## Rmet_0690 – Putative amino-acid-binding periplasmic abc transporter protein in Cupriavidus metallidurans [Q1LQK0]

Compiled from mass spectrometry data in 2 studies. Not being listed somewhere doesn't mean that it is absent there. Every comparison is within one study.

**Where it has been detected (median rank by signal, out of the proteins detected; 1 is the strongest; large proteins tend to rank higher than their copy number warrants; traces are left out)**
cultured cells	no. 250 of 1900 (2 studies, 190 to 310)

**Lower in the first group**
copper (5 h) vs untreated, in Cupriavidus metallidurans CH34 cells in mineral water: 3.6x (n=3)
copper (24 h) vs untreated, in Cupriavidus metallidurans CH34 cells in mineral water: 8.6x (n=3)
copper (5 days) vs untreated, in Cupriavidus metallidurans CH34 cells in mineral water: 2.9x (n=3)
copper ions (2 days) vs untreated, in Cupriavidus metallidurans CH34 cells in mineral water: 14x (n=3)
copper ions (3 days) vs untreated, in Cupriavidus metallidurans CH34 cells in mineral water: 6.7x (n=3)
copper ions (4 days) vs untreated, in Cupriavidus metallidurans CH34 cells in mineral water: 4.8x (n=3)